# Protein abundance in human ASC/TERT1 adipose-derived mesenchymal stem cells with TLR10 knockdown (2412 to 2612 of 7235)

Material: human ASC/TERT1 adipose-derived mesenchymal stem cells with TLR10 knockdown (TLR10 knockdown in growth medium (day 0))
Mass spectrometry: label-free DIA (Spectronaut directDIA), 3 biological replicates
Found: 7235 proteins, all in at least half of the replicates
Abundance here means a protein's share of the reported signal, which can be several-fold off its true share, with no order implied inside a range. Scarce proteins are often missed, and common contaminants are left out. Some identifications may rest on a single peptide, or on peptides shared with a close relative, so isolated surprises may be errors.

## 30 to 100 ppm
gene name,accession,protein
AAGAB,Q6PD74,Alpha- and gamma-adaptin-binding protein p34
AAMP,Q13685,Angio-associated migratory cell protein
ABCF3,Q9NUQ8,ATP-binding cassette sub-family F member 3
ABRAXAS2,Q15018,BRISC complex subunit Abraxas 2
ACADM,P11310,"Medium-chain specific acyl-CoA dehydrogenase, mitochondrial"
ACOT8,O14734,Acyl-coenzyme A thioesterase 8
ACP2,P11117,Lysosomal acid phosphatase
ACSF2,Q96CM8,"Medium-chain acyl-CoA ligase ACSF2, mitochondrial"
ACYP1,P07311,Acylphosphatase-1
ADK,P55263,Adenosine kinase
ALG5,Q9Y673,Dolichyl-phosphate beta-glucosyltransferase
AP2S1,P53680,AP-2 complex subunit sigma
APOL2,Q9BQE5,Apolipoprotein L2
APPL1,Q9UKG1,DCC-interacting protein 13-alpha
ARHGAP29,Q52LW3,Rho GTPase-activating protein 29
ARHGAP35,Q9NRY4,Rho GTPase-activating protein 35
ARMC1,Q9NVT9,Armadillo repeat-containing protein 1
ARRB1,P49407,Beta-arrestin-1
ASCC3,Q8N3C0,Activating signal cointegrator 1 complex subunit 3
ATP2B1,P20020,Plasma membrane calcium-transporting ATPase 1
ATP6V1F,Q16864,V-type proton ATPase subunit F
BAD,Q92934,Bcl2-associated agonist of cell death
BIN1,O00499,Myc box-dependent-interacting protein 1
BOLA1,Q9Y3E2,BolA-like protein 1
BPNT1,O95861,"3'(2'),5'-bisphosphate nucleotidase 1"
CAB39,Q9Y376,Calcium-binding protein 39
CASP8AP2,Q9UKL3,CASP8-associated protein 2
CCDC134,Q9H6E4,Coiled-coil domain-containing protein 134
CHERP,Q8IWX8,Calcium homeostasis endoplasmic reticulum protein
CHMP4A,Q9BY43,Charged multivesicular body protein 4a
CNOT7,Q9UIV1,CCR4-NOT transcription complex subunit 7
CNOT9,Q92600,CCR4-NOT transcription complex subunit 9
COG6,Q9Y2V7,Conserved oligomeric Golgi complex subunit 6
COPZ2,Q9P299,Coatomer subunit zeta-2
CPSF1,Q10570,Cleavage and polyadenylation specificity factor subunit 1
CSNK2A1,P68400,Casein kinase II subunit alpha
CTH,P32929,Cystathionine gamma-lyase
CUL1,Q13616,Cullin-1
CUL4A,Q13619,Cullin-4A
CUX1,Q13948,Protein CASP
CYB5R1,Q9UHQ9,NADH-cytochrome b5 reductase 1
CYP51A1,Q16850,Lanosterol 14-alpha demethylase
DCAF5,Q96JK2,DDB1- and CUL4-associated factor 5
DCTN5,Q9BTE1,Dynactin subunit 5
DNAJA3,Q96EY1,"DnaJ homolog subfamily A member 3, mitochondrial"
DOCK1,Q14185,Dedicator of cytokinesis protein 1
DOCK7,Q96N67,Dedicator of cytokinesis protein 7
DPY30,Q9C005,Protein dpy-30 homolog
DST,Q03001,Dystonin
DVL2,O14641,Segment polarity protein dishevelled homolog DVL-2
EBNA1BP2,Q99848,Probable rRNA-processing protein EBP2
EGFR,P00533,Epidermal growth factor receptor
EHBP1,Q8NDI1,EH domain-binding protein 1
EIF1,P41567,Eukaryotic translation initiation factor 1
EIF2B1,Q14232,Translation initiation factor eIF2B subunit alpha
EIF4G3,O43432,Eukaryotic translation initiation factor 4 gamma 3
EMC8,O43402,ER membrane protein complex subunit 8
ERBIN,Q96RT1,Erbin
EXOC8,Q8IYI6,Exocyst complex component 8
EXOSC4,Q9NPD3,Exosome complex component RRP41
EXOSC7,Q15024,Exosome complex component RRP42
FAM136A,Q96C01,Protein FAM136A
FHOD1,Q9Y613,FH1/FH2 domain-containing protein 1
FKBP11,Q9NYL4,Peptidyl-prolyl cis-trans isomerase FKBP11
FKBP14,Q9NWM8,Peptidyl-prolyl cis-trans isomerase FKBP14
FRG1,Q14331,Protein FRG1
G6PC3,Q9BUM1,Glucose-6-phosphatase 3
GALE,Q14376,UDP-glucose 4-epimerase
GALNT1,Q10472,Polypeptide N-acetylgalactosaminyltransferase 1
GAR1,Q9NY12,H/ACA ribonucleoprotein complex subunit 1
GBF1,Q92538,Golgi-specific brefeldin A-resistance guanine nucleotide exchange factor 1
GIT2,Q14161,ARF GTPase-activating protein GIT2
GLMP,Q8WWB7,Glycosylated lysosomal membrane protein
GLTP,Q9NZD2,Glycolipid transfer protein
GMDS,O60547,"GDP-mannose 4,6 dehydratase"
GNA13,Q14344,Guanine nucleotide-binding protein subunit alpha-13
GORASP2,Q9H8Y8,Golgi reassembly-stacking protein 2
GPALPP1,Q8IXQ4,GPALPP motifs-containing protein 1
GPR107,Q5VW38,Protein GPR107
GRB2,P62993,Growth factor receptor-bound protein 2
GVINP1,Q7Z2Y8,Interferon-induced very large GTPase 1
H3-3A,P84243,Histone H3.3
HDHD5,Q9BXW7,Haloacid dehalogenase-like hydrolase domain-containing 5
HEXIM2,Q96MH2,Protein HEXIM2
HMGB3,O15347,High mobility group protein B3
HSD17B8,Q92506,(3R)-3-hydroxyacyl-CoA dehydrogenase
IFITM3,Q01628,Interferon-induced transmembrane protein 3
INPPL1,O15357,"Phosphatidylinositol 3,4,5-trisphosphate 5-phosphatase 2"
IPO8,O15397,Importin-8
IQCG,Q9H095,Dynein regulatory complex protein 9
IRAK4,Q9NWZ3,Interleukin-1 receptor-associated kinase 4
ITPA,Q9BY32,Inosine triphosphate pyrophosphatase
JTB,O76095,Protein JTB
KIAA2013,Q8IYS2,Uncharacterized protein KIAA2013
LAS1L,Q9Y4W2,Ribosomal biogenesis protein LAS1L
LGALS3BP,Q08380,Galectin-3-binding protein
LSG1,Q9H089,Large subunit GTPase 1 homolog
LSM12,Q3MHD2,Protein LSM12
LSM4,Q9Y4Z0,U6 snRNA-associated Sm-like protein LSm4
MAP3K20,Q9NYL2,Mitogen-activated protein kinase kinase kinase 20
MAP4K4,O95819,Mitogen-activated protein kinase kinase kinase kinase 4
MB21D2,Q8IYB1,Nucleotidyltransferase MB21D2
MBOAT7,Q96N66,Membrane-bound acylglycerophosphatidylinositol O-acyltransferase MBOAT7
MCCC1,Q96RQ3,"Methylcrotonoyl-CoA carboxylase subunit alpha, mitochondrial"
MCCC2,Q9HCC0,"Methylcrotonoyl-CoA carboxylase beta chain, mitochondrial"
ME3,Q16798,"NADP-dependent malic enzyme, mitochondrial"
MEMO1,Q9Y316,Protein MEMO1
METTL26,Q96S19,Methyltransferase-like 26
MGST3,O14880,"Glutathione S-transferase 3, mitochondrial"
MOCS2,O96033,Molybdopterin synthase sulfur carrier subunit
MON2,Q7Z3U7,Protein MON2 homolog
MRE11,P49959,Double-strand break repair protein MRE11
MRPL20,Q9BYC9,Large ribosomal subunit protein bL20m
MRPL23,Q16540,Large ribosomal subunit protein uL23m
MRPL24,Q96A35,Large ribosomal subunit protein uL24m
MRPL4,Q9BYD3,Large ribosomal subunit protein uL4m
MRPL46,Q9H2W6,Large ribosomal subunit protein mL46
MRPL55,Q7Z7F7,Large ribosomal subunit protein mL55
MRPS26,Q9BYN8,Small ribosomal subunit protein mS26
MRPS34,P82930,Small ribosomal subunit protein mS34
MSH2,P43246,DNA mismatch repair protein Msh2
MTMR6,Q9Y217,"Phosphatidylinositol-3,5-bisphosphate 3-phosphatase MTMR6"
MYO6,Q9UM54,Unconventional myosin-VI
NDUFAF3,Q9BU61,NADH dehydrogenase [ubiquinone] 1 alpha subcomplex assembly factor 3
NDUFS5,O43920,NADH dehydrogenase [ubiquinone] iron-sulfur protein 5
NEDD4,P46934,E3 ubiquitin-protein ligase NEDD4
NEU1,Q99519,Sialidase-1
NF2,P35240,Merlin
NFS1,Q9Y697,Cysteine desulfurase
NOP14,P78316,Nucleolar protein 14
NPTN,Q9Y639,Neuroplastin
NR3C1,P04150,Glucocorticoid receptor
NT5C2,P49902,Cytosolic purine 5'-nucleotidase
NUDCD3,Q8IVD9,NudC domain-containing protein 3
NUP58,Q9BVL2,Nucleoporin p58/p45
NXN,Q6DKJ4,Nucleoredoxin
ODF2,Q5BJF6,Outer dense fiber protein 2
PCCB,P05166,"Propionyl-CoA carboxylase beta chain, mitochondrial"
PDE6D,O43924,"Retinal rod rhodopsin-sensitive cGMP 3',5'-cyclic phosphodiesterase subunit delta"
PGAM5,Q96HS1,"Serine/threonine-protein phosphatase PGAM5, mitochondrial"
PIP4P2,Q8N4L2,"Type 2 phosphatidylinositol 4,5-bisphosphate 4-phosphatase"
PITHD1,Q9GZP4,PITH domain-containing protein 1
PLGRKT,Q9HBL7,Plasminogen receptor (KT)
PLXNA1,Q9UIW2,Plexin-A1
POGLUT3,Q7Z4H8,Protein O-glucosyltransferase 3
POLDIP3,Q9BY77,Polymerase delta-interacting protein 3
POTEI,P0CG38,POTE ankyrin domain family member I
PPP4R1,Q8TF05,Serine/threonine-protein phosphatase 4 regulatory subunit 1
PRKCD,Q05655,Protein kinase C delta type
PRRX1,P54821,Paired mesoderm homeobox protein 1
PUS1,Q9Y606,Pseudouridylate synthase 1 homolog
PWP1,Q13610,Periodic tryptophan protein 1 homolog
PWP2,Q15269,Periodic tryptophan protein 2 homolog
Q6ZTK2,Q6ZTK2,Putative uncharacterized protein LOC400499
QTRT1,Q9BXR0,Queuine tRNA-ribosyltransferase catalytic subunit 1
RAD21,O60216,Double-strand-break repair protein rad21 homolog
RBM12B,Q8IXT5,RNA-binding protein 12B
RBM17,Q96I25,Splicing factor 45
RBM28,Q9NW13,RNA-binding protein 28
RBM42,Q9BTD8,RNA-binding protein 42
RHOT2,Q8IXI1,Mitochondrial Rho GTPase 2
RING1,Q06587,E3 ubiquitin-protein ligase RING1
RMDN3,Q96TC7,Regulator of microtubule dynamics protein 3
RRS1,Q15050,Ribosome biogenesis regulatory protein homolog
RTF1,Q92541,RNA polymerase-associated protein RTF1 homolog
RWDD2B,P57060,RWD domain-containing protein 2B
SEC24A,O95486,Protein transport protein Sec24A
SLC16A3,O15427,Monocarboxylate transporter 4
SLC25A12,O75746,"Electrogenic aspartate/glutamate antiporter SLC25A12, mitochondrial"
SLC44A1,Q8WWI5,Choline transporter-like protein 1
SNRPB2,P08579,U2 small nuclear ribonucleoprotein B''
STAG2,Q8N3U4,Cohesin subunit SA-2
STAM2,O75886,Signal transducing adapter molecule 2
STAT2,P52630,Signal transducer and activator of transcription 2
STK4,Q13043,Serine/threonine-protein kinase 4
STXBP1,P61764,Syntaxin-binding protein 1
SYPL1,Q16563,Synaptophysin-like protein 1
TATDN1,Q6P1N9,Deoxyribonuclease TATDN1
TBC1D13,Q9NVG8,TBC1 domain family member 13
TBC1D2B,Q9UPU7,TBC1 domain family member 2B
TBL1XR1,Q9BZK7,F-box-like/WD repeat-containing protein TBL1XR1
TEX264,Q9Y6I9,Testis-expressed protein 264
TLR9,Q9NR96,Toll-like receptor 9
TMEM87A,Q8NBN3,Transmembrane protein 87A
TOM1,O60784,Target of Myb1 membrane trafficking protein
TOMM5,Q8N4H5,Mitochondrial import receptor subunit TOM5 homolog
TPP1,O14773,Tripeptidyl-peptidase 1
TRAPPC4,Q9Y296,Trafficking protein particle complex subunit 4
TRIP11,Q15643,Thyroid receptor-interacting protein 11
TRNT1,Q96Q11,"CCA tRNA nucleotidyltransferase 1, mitochondrial"
TSR1,Q2NL82,Pre-rRNA-processing protein TSR1 homolog
TXNL4A,P83876,Thioredoxin-like protein 4A
TXNRD2,Q9NNW7,"Thioredoxin reductase 2, mitochondrial"
UBL5,Q9BZL1,Ubiquitin-like protein 5
VAMP5,O95183,Vesicle-associated membrane protein 5
VPS28,Q9UK41,Vacuolar protein sorting-associated protein 28 homolog
VPS35L,Q7Z3J2,VPS35 endosomal protein-sorting factor-like
WDR5,P61964,WD repeat-containing protein 5
ZC3HAV1L,Q96H79,Zinc finger CCCH-type antiviral protein 1-like
ZMAT2,Q96NC0,Zinc finger matrin-type protein 2
ZRANB2,O95218,Zinc finger Ran-binding domain-containing protein 2